**4-HDoHE**

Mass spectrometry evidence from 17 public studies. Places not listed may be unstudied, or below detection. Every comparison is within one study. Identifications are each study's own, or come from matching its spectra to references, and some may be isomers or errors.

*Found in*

  blood plasma (Homo sapiens) [5 studies]
  heart (Mus musculus) [2 studies]
  corpus luteum (Bos taurus) [1 study]
  umbilical cord blood plasma (Homo sapiens) [1 study]
  liver (Homo sapiens) [1 study]
  bronchoalveolar lavage fluid (Macaca mulatta) [1 study]
  blood plasma (Macaca mulatta) [1 study]
  left lung (Macaca mulatta) [1 study]
  right lung (Macaca mulatta) [1 study]
  trachea (Macaca mulatta) [1 study]
  adipose tissue (Mus musculus) [1 study]
  lung (Mus musculus) [1 study]
  colon (Mus musculus) [1 study]
  blood plasma (Mus musculus) [1 study]
  blood plasma (Ovis aries) [1 study]
  adipose tissue (Ovis aries) [1 study]
  colon (Rattus norvegicus) [1 study]
  blood plasma (Rattus norvegicus) [1 study]

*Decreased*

  chronic hypoxia vs normoxia [pulmonary artery of fetal sheep]: 20-fold (n=6)